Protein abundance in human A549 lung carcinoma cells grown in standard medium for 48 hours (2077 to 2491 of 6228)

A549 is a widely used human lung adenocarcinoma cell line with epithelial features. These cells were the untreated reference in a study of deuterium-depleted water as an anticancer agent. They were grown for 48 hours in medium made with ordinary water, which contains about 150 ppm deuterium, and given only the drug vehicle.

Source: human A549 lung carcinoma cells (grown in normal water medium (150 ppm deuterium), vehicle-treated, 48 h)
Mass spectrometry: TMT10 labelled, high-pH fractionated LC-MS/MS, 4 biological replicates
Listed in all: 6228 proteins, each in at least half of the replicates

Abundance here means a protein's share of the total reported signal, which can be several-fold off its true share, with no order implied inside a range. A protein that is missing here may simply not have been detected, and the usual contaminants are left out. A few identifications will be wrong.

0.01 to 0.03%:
gene name	protein name
AACS	Acetoacetyl-CoA synthetase
AASDHPPT	L-aminoadipate-semialdehyde dehydrogenase-phosphopantetheinyl transferase
ABCC4	ATP-binding cassette sub-family C member 4
ACOX1	Peroxisomal acyl-coenzyme A oxidase 1
ADA	Adenosine deaminase
ADD1	Alpha-adducin
ALDH16A1	Aldehyde dehydrogenase family 16 member A1
ANO6	Anoctamin-6
AP1B1	AP-1 complex subunit beta-1
ARF5	ADP-ribosylation factor 5
ARFGAP3	ADP-ribosylation factor GTPase-activating protein 3
ARHGAP35	Rho GTPase-activating protein 35
ARHGEF10	Rho guanine nucleotide exchange factor 10
ARID2	AT-rich interactive domain-containing protein 2
ARPIN	Arpin
ASH2L	Set1/Ash2 histone methyltransferase complex subunit ASH2
ATP5F1D	ATP synthase F(1) complex subunit delta, mitochondrial
ATP5MK	ATP synthase F(0) complex subunit k, mitochondrial
BCAP29	B-cell receptor-associated protein 29
BCCIP	BRCA2 and CDKN1A-interacting protein
BRD4	Bromodomain-containing protein 4
C19orf53	Leydig cell tumor 10 kDa protein homolog
CACNA2D1	Voltage-dependent calcium channel subunit alpha-2/delta-1
CALCOCO2	Calcium-binding and coiled-coil domain-containing protein 2
CC2D1B	Coiled-coil and C2 domain-containing protein 1B
CD55	Complement decay-accelerating factor
CDK5RAP3	CDK5 regulatory subunit-associated protein 3
CHD3	Chromodomain-helicase-DNA-binding protein 3
CISD1	CDGSH iron-sulfur domain-containing protein 1
CISD2	CDGSH iron-sulfur domain-containing protein 2
CLCC1	Chloride channel CLIC-like protein 1
CMAS	N-acylneuraminate cytidylyltransferase
COG5	Conserved oligomeric Golgi complex subunit 5
COIL	Coilin
COPS5	COP9 signalosome complex subunit 5
CRAT	Carnitine O-acetyltransferase
CRTAP	Cartilage-associated protein
CSNK1A1	Casein kinase I isoform alpha
CSNK2A2	Casein kinase II subunit alpha'
CWC27	Spliceosome-associated protein CWC27 homolog
DCAF13	DDB1- and CUL4-associated factor 13
DCTN3	Dynactin subunit 3
DCUN1D1	DCN1-like protein 1
DDX20	Probable ATP-dependent RNA helicase DDX20
DENND4C	DENN domain-containing protein 4C
DHX8	ATP-dependent RNA helicase DHX8
DNAJC13	DnaJ homolog subfamily C member 13
DNAJC3	DnaJ homolog subfamily C member 3
DPF2	Zinc finger protein ubi-d4
EEF1A2	Elongation factor 1-alpha 2
EIF2B4	Translation initiation factor eIF2B subunit delta
EIF4G3	Eukaryotic translation initiation factor 4 gamma 3
EIF6	Eukaryotic translation initiation factor 6
ELOA	Elongin-A
ERGIC3	Endoplasmic reticulum-Golgi intermediate compartment protein 3
EXOC1	Exocyst complex component 1
EXOC5	Exocyst complex component 5
EXOSC6	Exosome complex component MTR3
FAM107B	Protein FAM107B
FAM114A2	Protein FAM114A2
FASTKD2	FAST kinase domain-containing protein 2, mitochondrial
FHL1	Four and a half LIM domains protein 1
FMNL1	Formin-like protein 1
GAPVD1	GTPase-activating protein and VPS9 domain-containing protein 1
GATAD2A	Transcriptional repressor p66-alpha
GHITM	Growth hormone-inducible transmembrane protein
GIPC1	PDZ domain-containing protein GIPC1
GMFB	Glia maturation factor beta
GNB2	Guanine nucleotide-binding protein G(I)/G(S)/G(T) subunit beta-2
GSTK1	Glutathione S-transferase kappa 1
GTF2E2	Transcription initiation factor IIE subunit beta
GTF3C4	General transcription factor 3C polypeptide 4
GYG1	Glycogenin-1
HMGN2	Non-histone chromosomal protein HMG-17
HPCAL1/HPCA/NCALD	Hippocalcin-like protein 1
IGF1R	Insulin-like growth factor 1 receptor
IGFBP4	Insulin-like growth factor-binding protein 4
IKBKG	NF-kappa-B essential modulator
IMUP	Immortalization up-regulated protein
IVNS1ABP	Influenza virus NS1A-binding protein
KIFBP	KIF-binding protein
LANCL1	Glutathione S-transferase LANCL1
LCLAT1	Lysocardiolipin acyltransferase 1
LEMD2	LEM domain-containing protein 2
LGALS3	Galectin-3
LIN7C	Protein lin-7 homolog C
LRRC40	Leucine-rich repeat-containing protein 40
MAGT1	Dolichyl-diphosphooligosaccharide--protein glycosyltransferase subunit MAGT1
MAP2K4	Dual specificity mitogen-activated protein kinase kinase 4
MEPCE	7SK snRNA methylphosphate capping enzyme
MIF	Macrophage migration inhibitory factor
MPST	3-mercaptopyruvate sulfurtransferase
MRPL12	Large ribosomal subunit protein bL12m
MRPL24	Large ribosomal subunit protein uL24m
MRPL37	Large ribosomal subunit protein mL37
MRPL49	Large ribosomal subunit protein mL49
MRPS27	Small ribosomal subunit protein mS27
MYDGF	Myeloid-derived growth factor
MYEF2	Myelin expression factor 2
NAPG	Gamma-soluble NSF attachment protein
NAV1	Neuron navigator 1
NAXE	NAD(P)H-hydrate epimerase
NCLN	BOS complex subunit NCLN
NDUFA6	NADH dehydrogenase [ubiquinone] 1 alpha subcomplex subunit 6
NDUFB5	NADH dehydrogenase [ubiquinone] 1 beta subcomplex subunit 5, mitochondrial
NDUFS3	NADH dehydrogenase [ubiquinone] iron-sulfur protein 3, mitochondrial
NEK9	Serine/threonine-protein kinase Nek9
NENF	Neudesin
NHLRC2	NHL repeat-containing protein 2
NIP7	60S ribosome subunit biogenesis protein NIP7 homolog
NLE1	Notchless protein homolog 1
NOL7	U3 small nucleolar RNA-associated protein NOL7
NOL8	Nucleolar protein 8
NPC1	NPC intracellular cholesterol transporter 1
NPC2	NPC intracellular cholesterol transporter 2
NPTN	Neuroplastin
NR3C1	Glucocorticoid receptor
NUCB2	Nucleobindin-2
NUP58	Nucleoporin p58/p45
NUP62	Nuclear pore glycoprotein p62
OCRL	Inositol polyphosphate 5-phosphatase OCRL
OGFOD1	Prolyl 3-hydroxylase OGFOD1
PAIP1	Polyadenylate-binding protein-interacting protein 1
PAPOLA	Poly(A) polymerase alpha
PELO	Protein pelota homolog
PFDN4	Prefoldin subunit 4
PGP	Glycerol-3-phosphate phosphatase
PGRMC2	Membrane-associated progesterone receptor component 2
PHAX	Phosphorylated adapter RNA export protein
PHKA1	Phosphorylase b kinase regulatory subunit alpha, skeletal muscle isoform
PICALM	Phosphatidylinositol-binding clathrin assembly protein
PIGT	GPI-anchor transamidase component PIGT
PIH1D1	PIH1 domain-containing protein 1
PIP4K2B	Phosphatidylinositol 5-phosphate 4-kinase type-2 beta
PLCG1	1-phosphatidylinositol 4,5-bisphosphate phosphodiesterase gamma-1
PMPCA	Mitochondrial-processing peptidase subunit alpha
PMVK	Phosphomevalonate kinase
PNO1	RNA-binding protein PNO1
POLR2C	DNA-directed RNA polymerase II subunit RPB3
PON2	Serum paraoxonase/arylesterase 2
PPCS	Phosphopantothenate--cysteine ligase
PPIL1	Peptidyl-prolyl cis-trans isomerase-like 1
PPIL4	Peptidyl-prolyl cis-trans isomerase-like 4
PPIP5K2	Inositol hexakisphosphate and diphosphoinositol-pentakisphosphate kinase 2
PPP1R7	Protein phosphatase 1 regulatory subunit 7
PPWD1	Peptidylprolyl isomerase domain and WD repeat-containing protein 1
PREPL	Prolyl endopeptidase-like
PRMT3	Protein arginine N-methyltransferase 3
PRPS2	Ribose-phosphate pyrophosphokinase 2
PSMB3	Proteasome subunit beta type-3
PSMB6	Proteasome subunit beta type-6
PSME4	Proteasome activator complex subunit 4
PTGFRN	Prostaglandin F2 receptor negative regulator
PTPRJ	Receptor-type tyrosine-protein phosphatase eta
PYM1	Partner of Y14 and mago
RAB18	Ras-related protein Rab-18
RBBP4	Histone-binding protein RBBP4
RBM15	RNA-binding protein 15
RBM6	RNA-binding protein 6
REXO2	Oligoribonuclease, mitochondrial
REXO4	RNA exonuclease 4
RHPN2/RHPN2P1	Rhophilin-2
RPA2	Replication protein A 32 kDa subunit
RPS6KB1	Ribosomal protein S6 kinase beta-1
RRP15	RRP15-like protein
RTF1	RNA polymerase-associated protein RTF1 homolog
S100A13	Protein S100-A13
SCAF4	SR-related and CTD-associated factor 4
SCARB2	Lysosome membrane protein 2
SDC1	Syndecan-1
SEC61B	Protein transport protein Sec61 subunit beta
SEL1L	Protein sel-1 homolog 1
SEPHS1	Selenide, water dikinase 1
SEPTIN8	Septin-8
SH3BGRL3	SH3 domain-binding glutamic acid-rich-like protein 3
SLC16A1	Monocarboxylate transporter 1
SMARCB1	SWI/SNF-related matrix-associated actin-dependent regulator of chromatin subfamily B member 1
SMN1	Survival motor neuron protein
SNTB2	Beta-2-syntrophin
SPART	Spartin
SPEN	Msx2-interacting protein
SRSF11	Serine/arginine-rich splicing factor 11
STAM2	Signal transducing adapter molecule 2
STAMBP	STAM-binding protein
STAT5B/STAT5A	Signal transducer and activator of transcription 5B
STK4	Serine/threonine-protein kinase 4
STRBP	Spermatid perinuclear RNA-binding protein
STUB1	E3 ubiquitin-protein ligase CHIP
SUGP1	SURP and G-patch domain-containing protein 1
SUPV3L1	ATP-dependent RNA helicase SUPV3L1, mitochondrial
TBC1D15	TBC1 domain family member 15
TBK1	Serine/threonine-protein kinase TBK1
THOC3	THO complex subunit 3
TIGAR	Fructose-2,6-bisphosphatase TIGAR
TM9SF4	Transmembrane 9 superfamily member 4
TMEM43	Transmembrane protein 43
TMX3	Protein disulfide-isomerase TMX3
TNFAIP2	Tumor necrosis factor alpha-induced protein 2
TOR1AIP2	Torsin-1A-interacting protein 2
TRA2A	Transformer-2 protein homolog alpha
TRIM47	E3 ubiquitin-protein ligase TRIM47
TRIO	Triple functional domain protein
TRMT6	tRNA (adenine(58)-N(1))-methyltransferase non-catalytic subunit TRM6
UBE2N/UBE2NL	Ubiquitin-conjugating enzyme E2 N
UBE3C	Ubiquitin-protein ligase E3C
UBXN4	UBX domain-containing protein 4
UTP11	Probable U3 small nucleolar RNA-associated protein 11
UTP18	U3 small nucleolar RNA-associated protein 18 homolog
VAC14	Protein VAC14 homolog
VCPIP1	Deubiquitinating protein VCPIP1
VPS35L	VPS35 endosomal protein-sorting factor-like
VPS53	Vacuolar protein sorting-associated protein 53 homolog
VTA1	Vacuolar protein sorting-associated protein VTA1 homolog
WDR18	WD repeat-containing protein 18
WDR3	WD repeat-containing protein 3
WDR33	pre-mRNA 3' end processing protein WDR33
WDR70	WD repeat-containing protein 70
WDR77	Methylosome protein WDR77
YTHDC1	YTH domain-containing protein 1
ZNF598	E3 ubiquitin-protein ligase ZNF598

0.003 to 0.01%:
gene name	protein name
ABCF3	ATP-binding cassette sub-family F member 3
ACAT2	Acetyl-CoA acetyltransferase, cytosolic
ACBD5	Acyl-CoA-binding domain-containing protein 5
AFAP1	Actin filament-associated protein 1
AFG2A	ATPase family gene 2 protein homolog A
AGO2	Protein argonaute-2
AIP	AH receptor-interacting protein
AKAP1	A-kinase anchor protein 1, mitochondrial
ALDH3B1	Aldehyde dehydrogenase family 3 member B1
ALDH5A1	Succinate-semialdehyde dehydrogenase, mitochondrial
ALG5	Dolichyl-phosphate beta-glucosyltransferase
AMPD2	AMP deaminase 2
ANAPC7	Anaphase-promoting complex subunit 7
ARAF	Serine/threonine-protein kinase A-Raf
ARHGEF7	Rho guanine nucleotide exchange factor 7
ARL3	ADP-ribosylation factor-like protein 3
ATG3	Ubiquitin-like-conjugating enzyme ATG3
ATP5ME	ATP synthase F(0) complex subunit e, mitochondrial
ATP6V0A1	V-type proton ATPase 116 kDa subunit a 1
ATP6V1H	V-type proton ATPase subunit H
BAG5	BAG family molecular chaperone regulator 5
BOLA2	BolA-like protein 2
CAMSAP2	Calmodulin-regulated spectrin-associated protein 2
CAVIN2	Caveolae-associated protein 2
CBFB	Core-binding factor subunit beta
CCDC12	Coiled-coil domain-containing protein 12
CCDC50	Coiled-coil domain-containing protein 50
CD151	CD151 antigen
CD63	CD63 antigen
CENPV	Centromere protein V
CEP55	Centrosomal protein of 55 kDa
CHMP1A	Charged multivesicular body protein 1a
CNOT2	CCR4-NOT transcription complex subunit 2
CNOT3	CCR4-NOT transcription complex subunit 3
COX5A	Cytochrome c oxidase subunit 5A, mitochondrial
CREB1	Cyclic AMP-responsive element-binding protein 1
CRIM1	Cysteine-rich motor neuron 1 protein
CRKL	Crk-like protein
CSTF1	Cleavage stimulation factor subunit 1
CYCS	Cytochrome c
CYP24A1	1,25-dihydroxyvitamin D(3) 24-hydroxylase, mitochondrial
DAPK3	Death-associated protein kinase 3
DCTD	Deoxycytidylate deaminase
DDX41	Probable ATP-dependent RNA helicase DDX41
DDX47	Probable ATP-dependent RNA helicase DDX47
DHCR7	7-dehydrocholesterol reductase
DHRS7	Dehydrogenase/reductase SDR family member 7
DIABLO	Diablo IAP-binding mitochondrial protein
DIMT1	Dimethyladenosine transferase
DNAAF10	Dynein axonemal assembly factor 10
DNAJB12	DnaJ homolog subfamily B member 12
DUSP3	Dual specificity protein phosphatase 3
EARS2	Nondiscriminating glutamyl-tRNA synthetase EARS2, mitochondrial
EEF1E1	Eukaryotic translation elongation factor 1 epsilon-1
EHBP1L1	EH domain-binding protein 1-like protein 1
EIF2B5	Translation initiation factor eIF2B subunit epsilon
ELP3	Elongator complex protein 3
EMC2	ER membrane protein complex subunit 2
EMC3	ER membrane protein complex subunit 3
EPS15	Epidermal growth factor receptor substrate 15
FAF1	FAS-associated factor 1
FBXO22	F-box only protein 22
FDX1	Adrenodoxin, mitochondrial
FERMT1	Fermitin family homolog 1
FIP1L1	Pre-mRNA 3'-end-processing factor FIP1
FNDC3A	Fibronectin type-III domain-containing protein 3A
FOCAD	Focadhesin
GALM	Galactose mutarotase
GALNT1	Polypeptide N-acetylgalactosaminyltransferase 1
GFUS	GDP-L-fucose synthase
GMPPB	Mannose-1-phosphate guanylyltransferase catalytic subunit beta
GMPR2	GMP reductase 2
GNA11	Guanine nucleotide-binding protein subunit alpha-11
GNPAT	Dihydroxyacetone phosphate acyltransferase
GPRC5A	Retinoic acid-induced protein 3
HDAC6	Protein deacetylase HDAC6
HEBP2	Heme-binding protein 2
HMBS	Porphobilinogen deaminase
HMGN1	Non-histone chromosomal protein HMG-14
HSD17B11	Estradiol 17-beta-dehydrogenase 11
ITPA	Inosine triphosphate pyrophosphatase
ITPRID2	Protein ITPRID2
IWS1	Protein IWS1 homolog
LLPH	Protein LLP homolog
LNPEP	Leucyl-cystinyl aminopeptidase
LOXL2	Lysyl oxidase homolog 2
LSM12	Protein LSM12
LYPLAL1	Lysophospholipase-like protein 1
LZIC	Protein LZIC
MAK16	Protein MAK16 homolog
MCTS1	Malignant T-cell-amplified sequence 1
MDN1	Midasin
MEAK7	MTOR-associated protein MEAK7
MIA2	Melanoma inhibitory activity protein 2
MIPEP	Mitochondrial intermediate peptidase
MLPH	Melanophilin
MNAT1	CDK-activating kinase assembly factor MAT1
MOB1A/MOB1B	MOB kinase activator 1A
MOB4	MOB-like protein phocein
MORF4L1	Mortality factor 4-like protein 1
MRPL19	Large ribosomal subunit protein bL19m
MRPL41	Large ribosomal subunit protein mL41
MRPS18B	Small ribosomal subunit protein mS40
MRTFB	Myocardin-related transcription factor B
MYO9B	Unconventional myosin-IXb
NAA35	N-alpha-acetyltransferase 35, NatC auxiliary subunit
NCEH1	Neutral cholesterol ester hydrolase 1
NDRG3	Protein NDRG3
NMI	N-myc-interactor
NOB1	RNA-binding protein NOB1
NOP53	Ribosome biogenesis protein NOP53
NUP85	Nuclear pore complex protein Nup85
ORC2	Origin recognition complex subunit 2
OSBPL9	Oxysterol-binding protein-related protein 9
P3H1	Prolyl 3-hydroxylase 1
PCBD1	Pterin-4-alpha-carbinolamine dehydratase
PCID2	PCI domain-containing protein 2
PCYT1A	Choline-phosphate cytidylyltransferase A
PDCD2L	Programmed cell death protein 2-like
PDE4D	3',5'-cyclic-AMP phosphodiesterase 4D
PELP1	Proline-, glutamic acid- and leucine-rich protein 1
PGLS	6-phosphogluconolactonase
PKN2	Serine/threonine-protein kinase N2
PLA2G4A	Cytosolic phospholipase A2
PLPBP	Pyridoxal phosphate homeostasis protein
PODXL	Podocalyxin
POLE3	DNA polymerase epsilon subunit 3
POLR1G	DNA-directed RNA polymerase I subunit RPA34
POLR2I	DNA-directed RNA polymerase II subunit RPB9
POLR3A	DNA-directed RNA polymerase III subunit RPC1
PPM1A	Protein phosphatase 1A
PRC1	Protein regulator of cytokinesis 1
PRKRA	Interferon-inducible double-stranded RNA-dependent protein kinase activator A
PRPF38B	Pre-mRNA-splicing factor 38B
PSMG1	Proteasome assembly chaperone 1
PTRH2	Peptidyl-tRNA hydrolase 2, mitochondrial
PTRHD1	Putative peptidyl-tRNA hydrolase PTRHD1
RBBP5	Retinoblastoma-binding protein 5
RNASEH2A	Ribonuclease H2 subunit A
RPRD2	Regulation of nuclear pre-mRNA domain-containing protein 2
RTF2	Replication termination factor 2
SAP30BP	SAP30-binding protein
SCAMP3	Secretory carrier-associated membrane protein 3
SCO1	Protein SCO1 homolog, mitochondrial
SEC23B	Protein transport protein Sec23B
SEMA3C	Semaphorin-3C
SENP3	Sentrin-specific protease 3
SF3A2	Splicing factor 3A subunit 2
SH3GLB1	Endophilin-B1
SIN3A	Paired amphipathic helix protein Sin3a
SKIC2	Superkiller complex protein 2
SKIC8	Superkiller complex protein 8
SLC25A1	Tricarboxylate transport protein, mitochondrial
SLC4A7	Sodium bicarbonate cotransporter 3
SMG1	Serine/threonine-protein kinase SMG1
SNAP23	Synaptosomal-associated protein 23
SNRPD3	Small nuclear ribonucleoprotein Sm D3
SNX17	Sorting nexin-17
SORBS3	Vinexin
SP1	Transcription factor Sp1
SPTY2D1	Protein SPT2 homolog
SRI	Sorcin
SRPK2	SRSF protein kinase 2
SRPRA	Signal recognition particle receptor subunit alpha
SSR1	Translocon-associated protein subunit alpha
STIM1	Stromal interaction molecule 1
STXBP2	Syntaxin-binding protein 2
SYNPO	Synaptopodin
SYNRG	Synergin gamma
TBC1D10B	TBC1 domain family member 10B
TFPI2	Tissue factor pathway inhibitor 2
THOC7	THO complex subunit 7
TMX2	Thioredoxin-related transmembrane protein 2
TOLLIP	Toll-interacting protein
TRMT112	Multifunctional methyltransferase subunit TRM112-like protein
TRNT1	CCA tRNA nucleotidyltransferase 1, mitochondrial
TYMS	Thymidylate synthase
UBAC2	Ubiquitin-associated domain-containing protein 2
UBASH3B	Ubiquitin-associated and SH3 domain-containing protein B
UBE2S	Ubiquitin-conjugating enzyme E2 S
UCHL5	Ubiquitin carboxyl-terminal hydrolase isozyme L5
UCK2	Uridine-cytidine kinase 2
UHRF1	E3 ubiquitin-protein ligase UHRF1
UQCRQ	Cytochrome b-c1 complex subunit 8
USP24	Ubiquitin carboxyl-terminal hydrolase 24
USP34	Ubiquitin carboxyl-terminal hydrolase 34
USP36	Ubiquitin carboxyl-terminal hydrolase 36
VPS45	Vacuolar protein sorting-associated protein 45
VRK2	Serine/threonine-protein kinase VRK2
WBP2	WW domain-binding protein 2
WDR82	WD repeat-containing protein 82
WTAP	Pre-mRNA-splicing regulator WTAP
XRCC4	DNA repair protein XRCC4
ZC3H4	Zinc finger CCCH domain-containing protein 4
ZNF609	Zinc finger protein 609